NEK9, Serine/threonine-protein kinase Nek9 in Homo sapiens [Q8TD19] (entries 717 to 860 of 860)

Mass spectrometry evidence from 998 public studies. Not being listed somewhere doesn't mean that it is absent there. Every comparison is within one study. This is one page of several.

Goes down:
* human Ff-I01 iPSCs differentiated into hepatocyte-like cells in 2D culture; day 13 of differentiation vs day 0 iPSCs: 1.6x (n=3); this study has 2 more such comparisons
* human jejunal enteroids derived from adult stem cells; basal-out suspension culture vs Matrigel culture, both in differentiation medium for 6 days: 1.7x (n=4)
* human jejunal enteroids derived from adult stem cells; apical-out suspension culture vs Matrigel culture, both in differentiation medium for 6 days: 1.8x (n=4)
* human K029A melanoma cells; chronic BRAF-inhibitor resistant vs parental, both DMSO-treated: 1.6x (n=3)
* monocyte-derived myeloid cells from healthy human blood donors vs monocytes from healthy human blood donors; M1 macrophages vs monocytes: 1.7x (n=3)
* human MCF7 breast cancer cells; long-term estrogen-deprived (LTED) cells in their own estrogen-free medium vs parental cells in normal medium: quantified only in parental (n=3)
* human MCF7 breast cancer cells; tamoxifen-resistant (TAMR) cells with 4-hydroxytamoxifen vs parental cells in normal medium: 3.1x (n=3)
* human PaTu-8902 pancreatic cancer cells; 500 nM brequinar (7 days) vs DMSO: 1.4x (n=3)
* human PaTu-8902 pancreatic cancer cells; 5 uM brequinar (7 days) vs DMSO: 1.4x (n=3)
* human PC-3 prostate cancer cells; long-term zinc treatment vs untreated: 2.3x (n=3)
* human SH-SY5Y neuroblastoma cells; FT671 vs DMSO, undifferentiated: 1.6x (n=3)
* in vitro stimulated primary human T cells; chronic vs acute stimulation at day 6: 1.8x (n=3)

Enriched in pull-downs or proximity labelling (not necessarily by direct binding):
* anti-FLAG pull-downs from human BT-12 atypical teratoid rhabdoid tumor cells; 3xFLAG-AMBRA1 pull-down vs 3xFLAG alone: 49x (n=5)
* anti-FLAG pull-downs from human BT-12 atypical teratoid rhabdoid tumor cells; 3xFLAG-AMBRA1 pull-down vs 3xFLAG alone, both with pevonedistat: 22x (n=5)
* anti-FLAG pull-downs from human BT-16 atypical teratoid rhabdoid tumor cells; 3xFLAG-AMBRA1 pull-down vs 3xFLAG alone: quantified only in BT16 AMBRA1 (n=5)
* anti-FLAG pull-downs from human BT-16 atypical teratoid rhabdoid tumor cells; 3xFLAG-AMBRA1 pull-down vs 3xFLAG alone, both with pevonedistat: 11x (n=5)
* anti-FLAG pull-downs from human CHLA-06 atypical teratoid rhabdoid tumor cells; 3xFLAG-AMBRA1 pull-down vs 3xFLAG alone: 44x (n=5)
* anti-FLAG pull-downs from human CHLA-06 atypical teratoid rhabdoid tumor cells; 3xFLAG-AMBRA1 pull-down vs 3xFLAG alone, both with pevonedistat: 17x (n=5)
* streptavidin pull-downs of biotinylated proteins from human cells expressing APEX constructs; APEX-KCNK3 pull-down vs YFP or empty-vector control: quantified only in APEX-KCNK3 (n=3)
* streptavidin pull-downs from human cells expressing miniTurbo-OPTN-GFP; biotin labeling vs no biotin, both after bafilomycin A1 pretreatment: 10x (n=4)
* streptavidin pull-downs of biotinylated proteins from human HAP1 cells; TurboID-PARP7 pull-down vs parental cells without TurboID: 6.2x (n=3)
* anti-Strep pull-downs from human HEK293 Flp-In T-REx cells inducibly expressing SH-tagged bait; SH-SZT2 pull-down (starved) vs SH-GFP pull-down: 7.9x (n=6)
* streptavidin pull-downs of biotinylated proteins from human HEK293 Flp-In T-REx cells expressing FLAG-TurboID constructs; RNPS1 C-terminal deletion-TurboID vs NLS-TurboID control: 3.9x (n=4)
* streptavidin pull-downs of biotinylated proteins from human HEK293 Flp-In T-REx cells expressing FLAG-TurboID constructs; RNPS1 RRM-TurboID vs NLS-TurboID control: 5.8x (n=4)
* streptavidin pull-downs of APEX-ABCC4 proximity labeling in ABCC4-knockout HEK293 cells; APEX-ABCC4 vs knockout cells without APEX construct, DMSO-treated: quantified only in ABCC4 DMSO (n=2)
* streptavidin pull-downs of probe-labelled HEK293 cell lysate; alkyne probe ABP816 pull-down vs DMSO: quantified only in Probe ABP816 (n=3)
* streptavidin pull-downs of biotinylated proteins from human HEK293 DPP9 knockout Flp-In T-REx cells; HA-miniTurboID-DPP9 S730A pull-down vs cells without bait, both with thapsigargin: 45x (n=2)
* pull-downs from the cytoplasmic fraction of DSP-crosslinked human HEK293-F cells; anti-CCT3 IP vs mock IgG IP, cytoplasmic fraction: quantified only in cytoplasm CCT3 (n=4)
* Strep affinity pull-downs from human HEK293T cells; TwinStrep-AMPK alpha1 pull-down vs vector control pull-down: 5.9x (n=3)
* anti-HA pull-downs from human HEK293T cells; HA-GABARAP-L2 WT pull-down vs HA-only control: quantified only in GABARAP-L2 WT (n=3)
* anti-HA pull-downs from human HEK293T cells; HA-GABARAP-L2 S87/88A pull-down vs HA-only control: quantified only in S87/88A (n=3)
* anti-HA pull-downs from human HEK293T cells; HA-GABARAP-L2 S87/88D pull-down vs HA-only control: quantified only in S87/88D (n=3)
* streptavidin pull-downs from human HEK293T cells transiently expressing BirA* fusion proteins; BirA*-LSD1 pull-down vs BirA*-NLS: 4.9x (n=3)
* streptavidin pull-downs from human HEK293T cells transiently expressing BirA* fusion proteins; HDAC1-BirA* pull-down vs BirA*-NLS: 5.6x (n=3)
* streptavidin pull-downs from human HEK293T cells transiently expressing BirA* fusion proteins; BirA*-CoREST1 pull-down vs BirA*-NLS: 3.3x (n=3)
* streptavidin pull-downs from human HEK293T cells transiently expressing BirA* fusion proteins; BirA*-PHF21A pull-down vs BirA*-NLS: 4.4x (n=3)
* streptavidin pull-downs from human HEK293T (Flp-In T-REx 293) cells with tetracycline-induced expression of the biotin ligase BirA*, grown with biotin; PSMC2-BirA* pull-down vs BirA* alone: 4.8x (n=4)
* XO44 kinase-probe pull-downs from human HEK293T cells; XO44 probe vs no probe: 35x (n=2)
* probe-labelled proteins enriched by NeutrAvidin pull-down from human Jurkat cells; probe XO44 (2 µM, 1 h) vs DMSO: 4.2x (n=3)
* probe-labelled proteins enriched by NeutrAvidin pull-down from human Jurkat cells; probe 5a (2 µM, 1 h) vs DMSO: 3.2x (n=3)
* probe-labelled proteins enriched by NeutrAvidin pull-down from human Jurkat cells; probe 5c (2 µM, 1 h) vs DMSO: 3.9x (n=3)
* streptavidin pull-downs of biotinylated proteins from human MRC-5/hTERT lung fibroblasts expressing TurboID fusions; IFNAR2-TurboID vs Lyn11-GFP-TurboID, no IFN-α2: 16x (n=3)
* streptavidin pull-downs of biotinylated proteins from human MRC-5/hTERT lung fibroblasts expressing TurboID fusions; IFNAR2-TurboID vs Lyn11-GFP-TurboID, both with IFN-α2 for 20 min: 12x (n=3)
* streptavidin pull-downs of biotinylated proteins from human MRC-5/hTERT lung fibroblasts expressing TurboID fusions; IFNAR2-TurboID vs Lyn11-GFP-TurboID, both with IFN-α2 for 60 min: 10x (n=3)
* anti-IgG, anti-CXXC1 and anti-SETD1 immunoprecipitations from human multiple myeloma cells; CXXC1 pull-down vs IgG control: 8.6x (n=4)
* streptavidin pull-downs from human MV4-11 cells; XO44 probe vs DMSO without probe: 22x (n=2)
* XO44 probe pull-downs from human MV4-11 cells; XO44 probe vs no-probe vehicle: 92x (n=2)
* XO44 probe pull-downs from human MV4-11 cells; XO44 probe vs no probe: 210x (n=2)
* XO44 probe pull-downs from human MV4-11 cells; 1 µM XO44 probe vs no probe (DMSO only): 24x (n=2)
* streptavidin pull-downs from human NB4 promyelocytic leukemia cells differentiated with ATRA for 7 days; BirA-KINDLIN3 vs wild type, both with biotin: 290x (n=3)
* streptavidin pull-downs from human NB4 promyelocytic leukemia cells differentiated with ATRA for 7 days; BirA-KINDLIN3 vs wild type, both without added biotin: 14x (n=3)
* streptavidin pull-downs from human RPE1 cells; XO44 probe vs DMSO without probe: quantified only in RPE1 XO44 (n=2)
* streptavidin pull-downs from human RPMI8226 cells expressing TurboID-CSN5; TurboID-CSN5 with biotin vs without biotin: 2.5x (n=3)
* streptavidin pull-downs from human SH-SY5Y cells stably expressing myc-APEX2-CCNF; APEX2-CCNF biotinylation with biotin-phenol vs without biotin-phenol: 74x (n=3)

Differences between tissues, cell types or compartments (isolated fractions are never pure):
* Homo sapiens; embryonal carcinoma cells vs foreskin fibroblasts: quantified only in Fibroblasts (n=3)
* Homo sapiens; blood outgrowth endothelial cells vs umbilical vein endothelial cells, both untreated: 2x lower (n=3)
* Homo sapiens CD4+ T cells; nucleus vs cytosol, resting cells: 4.8x lower (n=3)
* Homo sapiens CD4+ T cells; membrane/organelle fraction vs cytosol, resting cells: 3.7x lower (n=3)
* Homo sapiens; embryonic stem cells vs foreskin fibroblasts: 5.5x lower (n=3)
* Homo sapiens; fibroblasts vs iPSCs: 2.1x higher (n=3)
* Homo sapiens; foreskin fibroblasts vs HS980 embryonic stem cells: 1.6x higher (n=3)
* Homo sapiens foreskin fibroblasts; nuclear vs cytoplasmic fraction, mock-infected: 5x lower (n=3)
* Homo sapiens HEK293F cells; nuclear fraction vs cytoplasmic fraction: 2.8x lower (n=4)
* Homo sapiens; HT-29 cells vs iPSCs: 1.8x lower (n=3)
* Homo sapiens iPSC-derived cortical neurons; neurites vs somata, wild-type ZNF804A: 1.8x higher (n=5)
* Homo sapiens; low-density vs normal-density neutrophils, both from G-CSF-treated donors: 3.4x lower (n=6)
* extracellular vesicles from human MDA-MB-231 breast cancer cells; MoVes vs small EVs: 2x lower (n=3)
* human neural stem cells; nucleus vs whole cell input: 4.4x lower (n=4)
* human neural stem cells; nucleus vs cytosol: 5.4x lower (n=4)
* Homo sapiens; hSYN1::dTomato+ neurons vs SOX2::EGFP+ progenitors at day 40: 2x lower (n=3)
* Homo sapiens; hSYN1::dTomato+ neurons vs SOX2::EGFP+ progenitors at day 90: 1.6x lower (n=3)
* Homo sapiens; PC3 vs 22RV1 cells, both vehicle controls in full medium: 2.6x lower (n=2)
* Homo sapiens; regulatory T cells vs conventional CD4+ T cells: 1.5x lower (n=3)
* Homo sapiens; RKO cells vs iPSCs: 1.4x lower (n=3)

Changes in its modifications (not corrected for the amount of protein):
* K422 acetylation (Q8TD19): human HAP1 cells; HDAC3 knockout with catalytically inactive HDAC3 vs wild type: 1.7x lower (n=3)
* S2 phosphorylation (Q8TD19): human BT20 breast cancer cells; FGF7 (8 min) vs untreated: 4x higher (n=2)
* S2 phosphorylation (Q8TD19): human HaCaT cells; 10% serum (10 min) vs untreated: 2.1x lower (n=4)
* S2 phosphorylation (Q8TD19): human HCT116 cells; Salmonella infection (30 min) vs uninfected: 1.9x higher (n=3)
* S20 phosphorylation (Q8TD19): mononuclear cells from acute myeloid leukemia patient blood, snap-frozen; overnight delay vs direct processing, both snap-frozen: quantified only in overnight, snap-frozen (n=2)
* S22 phosphorylation (Q8TD19): mononuclear cells from acute myeloid leukemia patient blood, snap-frozen; overnight delay vs direct processing, both snap-frozen: quantified only in overnight, snap-frozen (n=2)
* S29 phosphorylation (Q8TD19): differentiated human SGBS adipocytes at day 12 vs human SGBS preadipocytes; differentiated adipocytes (solvent) vs preadipocytes: 3.1x higher (n=4)
* S29 phosphorylation (Q8TD19): human SW-480 colorectal adenocarcinoma cells; LB-100 (4 µM, 12 h) vs untreated: 2x higher (n=4)
* S331 phosphorylation (Q8TD19): human HCT116 cells; Salmonella infection (30 min) vs uninfected: 2.2x higher (n=3)
* S331 phosphorylation (Q8TD19): human HCT116 cells; Salmonella infection for 2 h vs 30 min: 2.2x lower (n=3)
* S331 phosphorylation (Q8TD19): human pluripotent stem cells differentiating into cerebral organoids; 4 days vs 0 min of differentiation: 1.4x higher (n=4)
* S331 phosphorylation (Q8TD19): human pluripotent stem cells differentiating into cerebral organoids; 8 days vs 0 min of differentiation: 1.5x higher (n=4)
* S793 phosphorylation (Q8TD19): human cardiac myocytes (HCM) in culture; 10% serum (10 min) vs untreated: 2.4x higher (n=4)
* S793 phosphorylation (Q8TD19): human DLD-1 cells; 10% serum (10 min) vs untreated: 2.1x higher (n=4)
* S793 phosphorylation (Q8TD19): human skin-derived mast cells cultured from skin; SCF (30 min) vs untreated: quantified only in SCF 30 min (n=3)
* S793 phosphorylation (Q8TD19): human skin-derived mast cells cultured from foreskin tissue; SCF (30 min) vs untreated: quantified only in SCF 30 min (n=3)
* S827 phosphorylation (Q8TD19): human BL-2 Burkitt lymphoma cells; 30 min anti-IgM stimulation vs unstimulated, both with DMSO solvent: 1.9x higher (n=2)
* S827 phosphorylation (Q8TD19): washed blood platelets from healthy adult volunteers; CRP-XL (10 µg/ml, 5 min) vs resting: 2.5x higher (n=5)
* S827 phosphorylation (Q8TD19): human BT-474 cells; 10% serum (10 min) vs untreated: 4.3x higher (n=4)
* S827 phosphorylation (Q8TD19): human DLD-1 cells; 10% serum (10 min) vs untreated: 2.7x higher (n=4)
* S827 phosphorylation (Q8TD19): FACS-sorted erythroid cells from in vitro differentiation of human CD34+ hematopoietic stem and progenitor cells; orthochromatic stage vs polychromatophilic stage: 2.2x higher (n=4)
* S827 phosphorylation (Q8TD19): human NCI-H358 lung cancer cells; MRTX1257 (24 h) vs DMSO: 2x lower (n=4)
* S827 phosphorylation (Q8TD19): human MIA PaCa-2 pancreatic cancer cells; MRTX1257 (24 h) vs DMSO: 1.5x lower (n=4)
* S827 phosphorylation (Q8TD19): differentiated human SGBS adipocytes at day 12; 2 µM rosiglitazone vs solvent control: 7.5x lower (n=4)
* S827 phosphorylation (Q8TD19): differentiated human SGBS adipocytes at day 12 vs human SGBS preadipocytes; differentiated adipocytes (solvent) vs preadipocytes: 2.5x higher (n=4)
* S827 phosphorylation (Q8TD19): human SW837 colorectal cancer cells; MRTX1257 (24 h) vs DMSO: 1.4x lower (n=4)
* S829 phosphorylation (Q8TD19): human HaCaT cells; 10% serum (10 min) vs untreated: 18x lower (n=4)
* S829 phosphorylation (Q8TD19): human PANC-1 pancreatic carcinoma cells; vvDD-IL2 vaccinia virus infection vs mock: 1.4x lower (n=4)
* S868 phosphorylation (Q8TD19): human BL-2 Burkitt lymphoma cells; 30 min anti-IgM stimulation vs unstimulated, both with DMSO solvent: 1.8x higher (n=2)
* S868 phosphorylation (Q8TD19): human OVCAR5 ovarian cancer cells; cisplatin for 24 h vs untreated, V5 control cells: 1.6x lower (n=4)
* S868 phosphorylation (Q8TD19): human OVCAR5 ovarian cancer cells; cisplatin for 24 h vs untreated, V5-CT45 cells: 2.1x lower (n=4)
* S868 phosphorylation (Q8TD19): differentiated human SGBS adipocytes at day 12; 2 µM rosiglitazone vs solvent control: 1.7x lower (n=4)
* S868 phosphorylation (Q8TD19): differentiated human SGBS adipocytes at day 12 vs human SGBS preadipocytes; differentiated adipocytes (solvent) vs preadipocytes: 2.8x higher (n=4)
* S869 phosphorylation (Q8TD19): human BL-2 Burkitt lymphoma cells; 30 min anti-IgM stimulation vs unstimulated, both with DMSO solvent: 1.6x higher (n=2)
* S869 phosphorylation (Q8TD19): human NCI-H358 lung cancer cells; MRTX1257 (24 h) vs DMSO: 1.5x lower (n=4)
* S869 phosphorylation (Q8TD19): human hepatocellular carcinoma cells, phosphopeptide-enriched; glucagon vs vehicle: 2.2x lower (n=4)
* S869 phosphorylation (Q8TD19): human RPE-1 retinal pigment epithelial cells; DYRK1A(WT)-SFB overexpression vs parental: 1.4x lower (n=4)
* S869 phosphorylation (Q8TD19): human skin-derived mast cells cultured from skin; SCF (30 min) vs untreated: 2.7x higher (n=3)
* S869 phosphorylation (Q8TD19): human skin-derived mast cells cultured from foreskin tissue; SCF (30 min) vs untreated: 2.7x higher (n=3)
* S869 phosphorylation (Q8TD19): human pluripotent stem cells differentiating into cerebral organoids; 8 days vs 0 min of differentiation: 1.3x higher (n=4)
* S869 phosphorylation (Q8TD19): human SW-480 colorectal adenocarcinoma cells; LB-100 (4 µM, 12 h) vs untreated: 1.6x higher (n=4)
* S869 phosphorylation (Q8TD19): CMAS knockout THP-1 macrophages stimulated with LPS; lipid-tethered Siglec-9 glycopolypeptide vs vehicle, both with LPS for 5 min: 1.6x higher (n=3)
* S944 phosphorylation (Q8TD19): human cardiac myocytes (HCM) in culture; 10% serum (10 min) vs untreated: 3.6x lower (n=4)
* S978 phosphorylation (Q8TD19): differentiated human SGBS adipocytes at day 12; 2 µM rosiglitazone vs solvent control: quantified only in rosiglitazone (n=4)
* T254 phosphorylation (Q8TD19): human RPE-1 retinal pigment epithelial cells; kinase-dead DYRK1A(K188R)-SFB vs wild-type DYRK1A-SFB overexpression: 1.5x lower (n=4)
* T333 phosphorylation (Q8TD19): washed blood platelets from healthy adult volunteers; CRP-XL (10 µg/ml, 5 min) vs resting: 2.3x higher (n=5)
* T333 phosphorylation (Q8TD19): human cardiac myocytes (HCM) in culture; 10% serum (10 min) vs untreated: 4.4x higher (n=4)
* T333 phosphorylation (Q8TD19): human DLD-1 cells; 10% serum (10 min) vs untreated: 5.5x higher (n=4)
* T333 phosphorylation (Q8TD19): human HaCaT cells; 10% serum (10 min) vs untreated: 12x higher (n=4)
* T333 phosphorylation (Q8TD19): human HepG2 cells; 10% serum (10 min) vs untreated: 4.2x higher (n=4)
* T333 phosphorylation (Q8TD19): human HMEC-1 microvascular endothelial cells; cardiac progenitor cell EVs (30 min) vs PBS: 2.8x higher (n=3)
* T333 phosphorylation (Q8TD19): human HMEC-1 microvascular endothelial cells; calcium ionophore-derived EVs (30 min) vs PBS: 2.4x higher (n=3)
* T333 phosphorylation (Q8TD19): human Jurkat T cells; activation for 6 h vs unstimulated: 4.3x lower (n=3)
* T333 phosphorylation (Q8TD19): human Jurkat T cells; activation for 18 h vs unstimulated: 2.3x lower (n=3)
* T333 phosphorylation (Q8TD19): human MIA PaCa-2 cells; 10% serum (10 min) vs untreated: 2.6x higher (n=4)
* T333 phosphorylation (Q8TD19): human ML-1 cells; 10% serum (10 min) vs untreated: 5.5x higher (n=4)
* T333 phosphorylation (Q8TD19): human retinal pigment epithelial cells; okadaic acid vs untreated: 3.2x higher (n=3)
* T333 phosphorylation (Q8TD19): human skin-derived mast cells cultured from skin; SCF (8 min) vs untreated: quantified only in SCF 8 min (n=3)
* T333 phosphorylation (Q8TD19): human pluripotent stem cells differentiating into cerebral organoids; 4 days vs 0 min of differentiation: 1.4x higher (n=4)
* T333 phosphorylation (Q8TD19): human pluripotent stem cells differentiating into cerebral organoids; 8 days vs 0 min of differentiation: 1.9x higher (n=4)
* T795 phosphorylation (Q8TD19): human DLD-1 cells; 10% serum (10 min) vs untreated: 93x lower (n=4)
* T795 phosphorylation (Q8TD19): human SU-DHL-4 cells; additional 10% serum (10 min) vs untreated: 9.8x higher (n=4)
* T877 phosphorylation (Q8TD19): human HaCaT cells; 10% serum (10 min) vs untreated: 8.8x lower (n=4)
* T886 phosphorylation (Q8TD19): human cardiac myocytes (HCM) in culture; 10% serum (10 min) vs untreated: 3.4x lower (n=4)
* T886 phosphorylation (Q8TD19): human DLD-1 cells; 10% serum (10 min) vs untreated: 21x lower (n=4)
* T886 phosphorylation (Q8TD19): human ML-1 cells; 10% serum (10 min) vs untreated: 2.8x lower (n=4)
* Y845 phosphorylation (Q8TD19): human BL-2 Burkitt lymphoma cells; 30 min anti-IgM stimulation vs unstimulated, both with DMSO solvent: 1.6x higher (n=2)
* Y845 phosphotyrosine (Q8TD19): human TMD8 lymphoma cells expressing BTK; BTK L528W vs wild-type BTK, both DMSO-treated: 1.5x higher (n=2)
* Y845 phosphotyrosine (Q8TD19): human TMD8 lymphoma cells expressing BTK; pirtobrutinib vs DMSO in wild-type BTK cells: 1.3x higher (n=2)
* Y845 phosphotyrosine (Q8TD19): human TMD8 lymphoma cells expressing BTK; pirtobrutinib vs DMSO in BTK L528W cells: 1.4x higher (n=3)